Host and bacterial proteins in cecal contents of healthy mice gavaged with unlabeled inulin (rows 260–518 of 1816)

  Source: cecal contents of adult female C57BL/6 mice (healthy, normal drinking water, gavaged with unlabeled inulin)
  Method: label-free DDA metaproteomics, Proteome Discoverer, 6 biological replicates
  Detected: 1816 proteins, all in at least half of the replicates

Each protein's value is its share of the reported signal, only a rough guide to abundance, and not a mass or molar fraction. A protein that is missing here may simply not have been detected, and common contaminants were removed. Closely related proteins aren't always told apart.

260. Ace, Angiotensin-converting enzyme from Mus musculus | 600 ppm
261. BO225_03075, MBL fold metallo-hydrolase from Dubosiella newyorkensis | 600 ppm
262. rplF, 50S ribosomal protein L6 from Muribaculum intestinale | 600 ppm
263. pfp, Pyrophosphate--fructose 6-phosphate 1-phosphotransferase from Bacteroides thetaiotaomicron | 600 ppm
264. Gsr, Glutathione reductase, mitochondrial from Mus musculus | 590 ppm
265. Ckmt1, Creatine kinase U-type, mitochondrial from Mus musculus | 590 ppm
266. fba, Fructose-1,6-bisphosphate aldolase, class II from Thomasclavelia spiroformis | 590 ppm
267. Selenbp1, Methanethiol oxidase from Mus musculus | 580 ppm
268. Plb1, Phospholipase B1, membrane-associated from Mus musculus | 570 ppm
269. rplS, 50S ribosomal protein L19 from Muribaculum intestinale | 560 ppm
270. EZ315_00860, Glutamate dehydrogenase from Duncaniella freteri | 560 ppm
271. Krt7, Keratin, type II cytoskeletal 7 from Mus musculus | 560 ppm
272. rplA, 50S ribosomal protein L1 from Dubosiella newyorkensis | 560 ppm
273. CLOSPI_00165, PTS system, mannose/fructose/sorbose family, IIB component from Thomasclavelia spiroformis | 560 ppm
274. rpsQ, 30S ribosomal protein S17 from Dubosiella newyorkensis | 550 ppm
275. BO225_06990, Transcriptional regulator from Dubosiella newyorkensis | 550 ppm
276. Cct6a, T-complex protein 1 subunit zeta from Mus musculus | 550 ppm
277. SAMN05216446_0002, Formate C-acetyltransferase from Parafannyhessea umbonata | 540 ppm
278. Tubb4b, Tubulin beta-4B chain from Mus musculus | 540 ppm
279. BO225_09535, Iron hydrogenase from Dubosiella newyorkensis | 540 ppm
280. rplC, 50S ribosomal protein L3 from Duncaniella freteri | 540 ppm
281. clpB, Chaperone protein ClpB from Akkermansia muciniphila | 540 ppm
282. Tubb5, Tubulin beta-5 chain from Mus musculus | 540 ppm
283. DW242_00665, Glutamate dehydrogenase from Erysipelatoclostridium ramosum | 540 ppm
284. S100a9, Protein S100-A9 from Mus musculus | 540 ppm
285. pnp, Polyribonucleotide nucleotidyltransferase from Dubosiella newyorkensis | 530 ppm
286. Amuc_0590, ROK family protein from Akkermansia muciniphila | 530 ppm
287. BO225_00280, Uncharacterized protein from Dubosiella newyorkensis | 530 ppm
288. A4V02_10730, 30S ribosomal protein S1 from Muribaculum intestinale | 520 ppm
289. rpsU, 30S ribosomal protein S21 from Dubosiella newyorkensis | 510 ppm
290. rpsE, 30S ribosomal protein S5 from Muribaculum intestinale | 510 ppm
291. EZ315_13500, Tetracycline resistance protein TetQ from Duncaniella freteri | 510 ppm
292. nagB, Glucosamine-6-phosphate deaminase from Dubosiella newyorkensis | 510 ppm
293. H1-1, Histone H1.1 from Mus musculus | 510 ppm
294. Atp5f1a, ATP synthase F(1) complex subunit alpha, mitochondrial from Mus musculus | 510 ppm
295. Apob, Apolipoprotein B-100 from Mus musculus | 510 ppm
296. Dpep1, Dipeptidase 1 from Mus musculus | 510 ppm
297. rplF, 50S ribosomal protein L6 from Dubosiella newyorkensis | 500 ppm
298. A4V02_00305, Mannosyl-glycoprotein endo-beta-N-acetylglucosaminidase from Muribaculum intestinale | 500 ppm
299. rplC, 50S ribosomal protein L3 from Muribaculum intestinale | 490 ppm
300. Lgals3bp, Galectin-3-binding protein from Mus musculus | 490 ppm
301. Asah2, Neutral ceramidase from Mus musculus | 480 ppm
302. BO225_03900, Formate acetyltransferase from Dubosiella newyorkensis | 480 ppm
303. rpoB, DNA-directed RNA polymerase subunit beta from Duncaniella freteri | 480 ppm
304. nanE, Putative N-acetylmannosamine-6-phosphate 2-epimerase from Dubosiella newyorkensis | 480 ppm
305. Pkm, Pyruvate kinase PKM from Mus musculus | 470 ppm
306. rplC, Large ribosomal subunit protein uL3 from Bacteroides thetaiotaomicron | 470 ppm
307. BO225_03600, Phosphate acetyltransferase from Dubosiella newyorkensis | 470 ppm
308. EZ315_11245, DNA-binding protein from Duncaniella freteri | 470 ppm
309. SAMN05444349_10532, Histone H1-like protein Hc1 from Bacteroides faecichinchillae | 470 ppm
310. deoC, Deoxyribose-phosphate aldolase from Dubosiella newyorkensis | 460 ppm, detected in 5 of 6
311. pgk, Phosphoglycerate kinase from Muribaculum intestinale | 460 ppm
312. groEL, Chaperonin GroEL from Akkermansia muciniphila | 460 ppm
313. BO225_00985, N-acetylglucosamine-6-phosphate deacetylase from Dubosiella newyorkensis | 460 ppm
314. P01646, Ig kappa chain V-V region HP 123E6 from Mus musculus | 460 ppm
315. pgi, Glucose-6-phosphate isomerase from Muribaculum intestinale | 460 ppm
316. Serpinb1a, Leukocyte elastase inhibitor A from Mus musculus | 460 ppm
317. Npc2, NPC intracellular cholesterol transporter 2 from Mus musculus | 460 ppm
318. rpsM, 30S ribosomal protein S13 from Dubosiella newyorkensis | 460 ppm
319. Mep1a, Meprin A subunit alpha from Mus musculus | 460 ppm
320. Rbm47, RNA-binding protein 47 from Mus musculus | 450 ppm
321. greA, Transcription elongation factor GreA from Dubosiella newyorkensis | 450 ppm
322. pgk, Phosphoglycerate kinase from Akkermansia muciniphila | 450 ppm
323. Ldha, L-lactate dehydrogenase A chain from Mus musculus | 450 ppm
324. Ftl1, Ferritin light chain 1 from Mus musculus | 440 ppm
325. glyQS, Glycine--tRNA ligase from Dubosiella newyorkensis | 440 ppm
326. HMPREF1316_0360, ABC transporter, ATP-binding protein from Olsenella profusa | 440 ppm
327. BO225_10460, Acyl CoA:acetate/3-ketoacid CoA transferase from Dubosiella newyorkensis | 440 ppm
328. Amuc_0247, 30S ribosomal protein S1 from Akkermansia muciniphila | 440 ppm
329. Reg3a, Regenerating islet-derived protein 3-alpha from Mus musculus | 440 ppm
330. mdh, Malate dehydrogenase from Klebsiella pneumoniae | 440 ppm
331. mdh, Malate dehydrogenase from Muribaculum intestinale | 440 ppm
332. fusA, Elongation factor G from Akkermansia muciniphila | 440 ppm
333. BO225_00695, DhaL domain-containing protein from Dubosiella newyorkensis | 430 ppm
334. BO225_10855, N-acetylneuraminate lyase from Dubosiella newyorkensis | 430 ppm
335. BO225_03770, Dipeptidase from Dubosiella newyorkensis | 430 ppm
336. rpmC, 50S ribosomal protein L29 from Dubosiella newyorkensis | 430 ppm
337. A4V02_02310, NADH peroxidase from Muribaculum intestinale | 430 ppm
338. EZ315_07775, Fumarate reductase/succinate dehydrogenase flavoprotein subunit from Duncaniella freteri | 430 ppm
339. BO225_04215, Neurofilament protein from Dubosiella newyorkensis | 430 ppm
340. Psap, Prosaposin from Mus musculus | 430 ppm
341. pckA, Phosphoenolpyruvate carboxykinase (ATP) from Coprobacter secundus | 420 ppm
342. A4V02_01395, Glutamate dehydrogenase from Muribaculum intestinale | 420 ppm
343. rpsG, 30S ribosomal protein S7 from Muribaculum intestinale | 420 ppm
344. Nit1, Deaminated glutathione amidase from Mus musculus | 410 ppm
345. AALO17_11880, Acetyl-CoA C-acetyltransferase from Faecalibaculum rodentium | 410 ppm
346. rplL, Large ribosomal subunit protein bL12 from Akkermansia muciniphila | 410 ppm
347. tpiA, Triosephosphate isomerase from Duncaniella freteri | 410 ppm
348. Vdac1, Non-selective voltage-gated ion channel VDAC1 from Mus musculus | 410 ppm
349. F2, Prothrombin from Mus musculus | 400 ppm
350. BO225_00770, Diphthine synthase from Dubosiella newyorkensis | 400 ppm, detected in 5 of 6
351. A4V02_08050, Phospho-sugar mutase from Muribaculum intestinale | 400 ppm
352. F3F63_02870, Uncharacterized protein from Bacteroides salyersiae | 400 ppm
353. pflB, Formate acetyltransferase from Thomasclavelia spiroformis | 400 ppm
354. rplT, 50S ribosomal protein L20 from Dubosiella newyorkensis | 400 ppm
355. BO225_01480, UDP-glucose 4-epimerase from Dubosiella newyorkensis | 400 ppm
356. rpsG, Small ribosomal subunit protein uS7 from Bacteroides thetaiotaomicron | 390 ppm
357. BO225_03020, 4-alpha-glucanotransferase from Dubosiella newyorkensis | 390 ppm
358. mdh, Malate dehydrogenase from Bacteroides thetaiotaomicron | 390 ppm
359. Amuc_1974, Pyruvate, phosphate dikinase from Akkermansia muciniphila | 390 ppm
360. rpsQ, 30S ribosomal protein S17 from Muribaculum intestinale | 390 ppm
361. BO225_01440, Aryl-phospho-beta-D-glucosidase from Dubosiella newyorkensis | 390 ppm, detected in 5 of 6
362. rplE, 50S ribosomal protein L5 from Akkermansia muciniphila | 390 ppm
363. rpsF, 30S ribosomal protein S6 from Dubosiella newyorkensis | 390 ppm
364. Txnrd1, Thioredoxin reductase 1, cytoplasmic from Mus musculus | 390 ppm
365. BO225_10595, Uncharacterized protein from Dubosiella newyorkensis | 390 ppm
366. sdhA, Succinate dehydrogenase flavoprotein subunit from Muribaculum intestinale | 390 ppm
367. P04940, Ig kappa chain V-VI region NQ2-17.4.1 from Mus musculus | 380 ppm
368. rplK, 50S ribosomal protein L11 from Muribaculum intestinale | 380 ppm
369. A4V02_13335, Tetracycline resistance protein TetQ from Muribaculum intestinale | 380 ppm
370. Arpc3, Actin-related protein 2/3 complex subunit 3 from Mus musculus | 380 ppm
371. rpsB, 30S ribosomal protein S2 from Muribaculum intestinale | 380 ppm
372. rplF, 50S ribosomal protein L6 from Bacteroides caecimuris | 370 ppm
373. BO225_09430, Rab family protein from Dubosiella newyorkensis | 370 ppm
374. rplD, Large ribosomal subunit protein uL4 from Bacteroides thetaiotaomicron | 370 ppm
375. PYTT_1965, Pyruvate, phosphate dikinase from Akkermansia glycaniphila | 370 ppm
376. BO225_06535, Sugar ABC transporter ATP-binding protein from Dubosiella newyorkensis | 370 ppm
377. Vim, Vimentin from Mus musculus | 370 ppm
378. BO225_08195, M18 family aminopeptidase from Dubosiella newyorkensis | 370 ppm
379. Itih1, Inter-alpha-trypsin inhibitor heavy chain H1 from Mus musculus | 370 ppm
380. BO225_10375, 30S ribosomal protein S11 from Dubosiella newyorkensis | 370 ppm
381. ECL_03696, ATPase with chaperone activity from Enterobacter cloacae | 360 ppm
382. pckA, Phosphoenolpyruvate carboxykinase (ATP) from Klebsiella pneumoniae | 360 ppm
383. rplF, Large ribosomal subunit protein uL6 from Akkermansia muciniphila | 360 ppm
384. rny, Ribonuclease Y from Dubosiella newyorkensis | 360 ppm
385. BT_4243, Glycosyl hydrolase family 109 protein 1 from Bacteroides thetaiotaomicron | 360 ppm
386. Hp, Haptoglobin from Mus musculus | 360 ppm
387. tpiA, Triosephosphate isomerase from Muribaculum intestinale | 350 ppm
388. rpmE2, 50S ribosomal protein L31 type B from Muribaculum intestinale | 350 ppm
389. BT_3054, Succinate dehydrogenase flavoprotein subunit from Bacteroides thetaiotaomicron | 350 ppm
390. rpmJ, 50S ribosomal protein L36 from Faecalibaculum rodentium | 350 ppm
391. PU94_06265, Nitrogen fixation protein NifU from Coprobacter secundus | 350 ppm
392. FYJ69_09780, Glutamate dehydrogenase from Parafannyhessea umbonata | 340 ppm
393. BO225_11595, 2-dehydro-3-deoxygluconokinase from Dubosiella newyorkensis | 340 ppm
394. rplK, 50S ribosomal protein L11 from Bacteroides faecichinchillae | 340 ppm
395. Coro1a, Coronin-1A from Mus musculus | 340 ppm
396. rpoC, DNA-directed RNA polymerase subunit beta' from Enterobacter cloacae | 340 ppm
397. Calm2, Calmodulin-2 from Mus musculus | 340 ppm
398. Amuc_1902, NIF system FeS cluster assembly NifU N-terminal domain-containing protein from Akkermansia muciniphila | 340 ppm
399. upp, Uracil phosphoribosyltransferase from Dubosiella newyorkensis | 340 ppm
400. BT_1747, Pyruvate-flavodoxin oxidoreductase from Bacteroides thetaiotaomicron | 340 ppm
401. BO225_04445, 6-phospho-beta-glucosidase from Dubosiella newyorkensis | 340 ppm
402. BO225_10735, Uncharacterized protein from Dubosiella newyorkensis | 340 ppm
403. rplJ, 50S ribosomal protein L10 from Akkermansia muciniphila | 340 ppm
404. rpsP, 30S ribosomal protein S16 from Duncaniella freteri | 340 ppm
405. rpsQ1, Small ribosomal subunit protein uS17A from Bacteroides thetaiotaomicron | 330 ppm
406. EZ315_05660, Inositol-3-phosphate synthase from Duncaniella freteri | 330 ppm
407. rplI, 50S ribosomal protein L9 from Muribaculum intestinale | 330 ppm
408. A4V02_11695, DUF3467 domain-containing protein from Muribaculum intestinale | 330 ppm
409. carB, Carbamoyl-phosphate synthase large chain from Dubosiella newyorkensis | 330 ppm
410. groL, 60 kDa chaperonin from Duncaniella freteri | 330 ppm
411. Fgg, Fibrinogen gamma chain from Mus musculus | 330 ppm
412. Hk3, Hexokinase-3 from Mus musculus | 330 ppm
413. BO225_09775, Alpha-1,4 glucan phosphorylase from Dubosiella newyorkensis | 320 ppm
414. rplI, 50S ribosomal protein L9 from Akkermansia muciniphila | 320 ppm
415. rplB, 50S ribosomal protein L2 from Muribaculum intestinale | 320 ppm
416. AUL39_07965, Phosphoketolase from Tractidigestivibacter scatoligenes | 320 ppm, detected in 5 of 6
417. Smpdl3b, Acid sphingomyelinase-like phosphodiesterase 3b from Mus musculus | 320 ppm
418. Cab39, Calcium-binding protein 39 from Mus musculus | 320 ppm
419. pgk, Phosphoglycerate kinase from Duncaniella freteri | 310 ppm
420. Tkt, Transketolase from Mus musculus | 310 ppm
421. rplY, 50S ribosomal protein L25 from Muribaculum intestinale | 310 ppm
422. rpsM, 30S ribosomal protein S13 from Thomasclavelia cocleata | 310 ppm
423. dnaK, Chaperone protein DnaK from Muribaculum intestinale | 310 ppm
424. rpoA, DNA-directed RNA polymerase subunit alpha from Dubosiella newyorkensis | 310 ppm
425. BO225_09735, Uncharacterized protein from Dubosiella newyorkensis | 310 ppm, detected in 5 of 6
426. EZ315_04790, Phospho-sugar mutase from Duncaniella freteri | 310 ppm
427. Vil1, Villin-1 from Mus musculus | 310 ppm
428. Ambp, Protein AMBP from Mus musculus | 310 ppm
429. BO225_00155, DUF4367 domain-containing protein from Dubosiella newyorkensis | 310 ppm
430. rpoB, DNA-directed RNA polymerase subunit beta from Akkermansia muciniphila | 310 ppm
431. P01727, Ig lambda-1 chain V region S43 from Mus musculus | 310 ppm
432. BO225_04520, FMN-binding domain-containing protein from Dubosiella newyorkensis | 300 ppm, detected in 5 of 6
433. BO225_02820, Carbohydrate kinase from Dubosiella newyorkensis | 300 ppm, detected in 5 of 6
434. A4V02_07610, Carbohydrate kinase from Muribaculum intestinale | 300 ppm
435. purH, Bifunctional purine biosynthesis protein PurH from Dubosiella newyorkensis | 290 ppm
436. Hspa9, Stress-70 protein, mitochondrial from Mus musculus | 290 ppm
437. Amuc_1896, Histone family protein DNA-binding protein from Akkermansia muciniphila | 290 ppm
438. BO225_02395, Uncharacterized protein from Dubosiella newyorkensis | 290 ppm
439. prs, Ribose-phosphate pyrophosphokinase from Dubosiella newyorkensis | 290 ppm
440. groL, 60 kDa chaperonin from Muribaculum intestinale | 290 ppm
441. A4V02_02120, Inositol-3-phosphate synthase from Muribaculum intestinale | 290 ppm
442. Xpnpep2, Xaa-Pro aminopeptidase 2 from Mus musculus | 290 ppm
443. BO225_06935, Flavin reductase from Dubosiella newyorkensis | 290 ppm
444. BO225_08210, Pyridoxamine 5-phosphate oxidase from Dubosiella newyorkensis | 290 ppm
445. guaA, GMP synthase [glutamine-hydrolyzing] from Dubosiella newyorkensis | 290 ppm
446. rpsG, 30S ribosomal protein S7 from Thomasclavelia ramosa | 290 ppm
447. BO225_09385, Fe-S cluster assembly ATPase SufC from Dubosiella newyorkensis | 290 ppm
448. rplB, 50S ribosomal protein L2 from Duncaniella freteri | 290 ppm
449. rpoB, DNA-directed RNA polymerase subunit beta from Tractidigestivibacter scatoligenes | 280 ppm
450. Srsf2, Serine/arginine-rich splicing factor 2 from Mus musculus | 280 ppm
451. Krt20, Keratin, type I cytoskeletal 20 from Mus musculus | 280 ppm
452. rpsP, 30S ribosomal protein S16 from Dubosiella newyorkensis | 280 ppm, detected in 5 of 6
453. fucI, L-fucose isomerase from Bacteroides salyersiae | 280 ppm
454. Capza1, F-actin-capping protein subunit alpha-1 from Mus musculus | 270 ppm
455. rpsD, 30S ribosomal protein S4 from Bacteroides caecimuris | 270 ppm
456. BO225_02040, Short-chain dehydrogenase from Dubosiella newyorkensis | 270 ppm, detected in 5 of 6
457. BO225_10795, Uncharacterized protein from Dubosiella newyorkensis | 270 ppm
458. pyrH, Uridylate kinase from Dubosiella newyorkensis | 270 ppm, detected in 5 of 6
459. alaS, Alanine--tRNA ligase from Dubosiella newyorkensis | 270 ppm
460. rpsQ, 30S ribosomal protein S17 from Akkermansia muciniphila | 270 ppm
461. rpoB, DNA-directed RNA polymerase subunit beta from Muribaculum intestinale | 270 ppm
462. BO225_02650, Copper-exporting P-type ATPase from Dubosiella newyorkensis | 270 ppm
463. A4V02_00675, OmpA family protein from Muribaculum intestinale | 270 ppm
464. Rps3a, Small ribosomal subunit protein eS1 from Mus musculus | 270 ppm
465. Hspa8, Heat shock cognate 71 kDa protein from Mus musculus | 270 ppm
466. serC, Phosphoserine aminotransferase from Duncaniella freteri | 270 ppm
467. Muc6, Mucin-6 from Mus musculus | 270 ppm
468. BO225_07105, PocR domain-containing protein from Dubosiella newyorkensis | 270 ppm, detected in 5 of 6
469. Eno1, Alpha-enolase from Mus musculus | 270 ppm
470. Ace2, Angiotensin-converting enzyme 2 from Mus musculus | 270 ppm
471. rpsP, 30S ribosomal protein S16 from Muribaculum intestinale | 270 ppm
472. rplA, 50S ribosomal protein L1 from Duncaniella freteri | 270 ppm
473. BO225_10810, Lipid hydroperoxide peroxidase from Dubosiella newyorkensis | 260 ppm, detected in 5 of 6
474. Hpx, Hemopexin from Mus musculus | 260 ppm
475. rplR, 50S ribosomal protein L18 from Dubosiella newyorkensis | 260 ppm
476. BO225_02165, 1,4-alpha-glucan branching enzyme from Dubosiella newyorkensis | 260 ppm
477. rpsE, 30S ribosomal protein S5 from Duncaniella freteri | 260 ppm
478. groEL, Chaperonin GroEL from Klebsiella aerogenes | 260 ppm
479. rplD, 50S ribosomal protein L4 from Muribaculum intestinale | 260 ppm
480. A4V03_08365, DNA-binding protein from Bacteroides caecimuris | 260 ppm
481. Eef2, Elongation factor 2 from Mus musculus | 260 ppm
482. Hspa5, Endoplasmic reticulum chaperone BiP from Mus musculus | 260 ppm
483. S100a8, Protein S100-A8 from Mus musculus | 260 ppm
484. adk, Adenylate kinase from Dubosiella newyorkensis | 260 ppm
485. P01843, Ig lambda-1 chain C region from Mus musculus | 260 ppm
486. guaB, Inosine-5'-monophosphate dehydrogenase from Muribaculum intestinale | 260 ppm
487. Mpst, 3-mercaptopyruvate sulfurtransferase from Mus musculus | 260 ppm
488. rpoB, DNA-directed RNA polymerase subunit beta from Bacteroides faecichinchillae | 260 ppm
489. Lgals3, Galectin-3 from Mus musculus | 260 ppm
490. EZ315_07025, Acyl-CoA carboxylase subunit beta from Duncaniella freteri | 250 ppm
491. EZ315_06245, 50S ribosomal protein L10 from Duncaniella freteri | 250 ppm
492. Serpini2, Serpin I2 from Mus musculus | 250 ppm
493. BO225_04975, dTDP-glucose 4,6-dehydratase from Dubosiella newyorkensis | 250 ppm, detected in 5 of 6
494. Vdac2, Non-selective voltage-gated ion channel VDAC2 from Mus musculus | 250 ppm
495. pgi, Glucose-6-phosphate isomerase from Bacteroides caecimuris | 240 ppm
496. A4V02_08750, 3-oxoacyl-[acyl-carrier-protein] reductase from Muribaculum intestinale | 240 ppm
497. Muc13, Mucin-13 from Mus musculus | 240 ppm
498. tsf, Elongation factor Ts from Duncaniella freteri | 240 ppm
499. tpiA, Triosephosphate isomerase from Akkermansia muciniphila | 240 ppm
500. efp, Elongation factor P from Dubosiella newyorkensis | 240 ppm
501. acpP, Acyl carrier protein from Akkermansia muciniphila | 240 ppm
502. Eef1a1, Elongation factor 1-alpha 1 from Mus musculus | 240 ppm
503. fusA, Elongation factor G from Klebsiella aerogenes | 240 ppm
504. rplX, Large ribosomal subunit protein uL24 from Akkermansia muciniphila | 240 ppm
505. rpsH, 30S ribosomal protein S8 from Muribaculum intestinale | 240 ppm
506. BO225_06880, Uncharacterized protein from Dubosiella newyorkensis | 240 ppm
507. Mvp, Major vault protein from Mus musculus | 230 ppm
508. mdh, Malate dehydrogenase from Akkermansia muciniphila | 230 ppm
509. pnp, Polyribonucleotide nucleotidyltransferase from Duncaniella freteri | 230 ppm
510. Ezr, Ezrin from Mus musculus | 230 ppm
511. rpsL, 30S ribosomal protein S12 from Dubosiella newyorkensis | 230 ppm, detected in 5 of 6
512. rpsG, 30S ribosomal protein S7 from Duncaniella freteri | 230 ppm
513. BO225_01045, Toxic anion resistance protein from Dubosiella newyorkensis | 230 ppm
514. Npm1, Nucleophosmin from Mus musculus | 230 ppm
515. S100a6, Protein S100-A6 from Mus musculus | 230 ppm
516. guaB, Inosine-5'-monophosphate dehydrogenase from Bacteroides faecichinchillae | 230 ppm
517. Lta4h, Leukotriene A-4 hydrolase from Mus musculus | 230 ppm
518. Etfa, Electron transfer flavoprotein subunit alpha, mitochondrial from Mus musculus | 230 ppm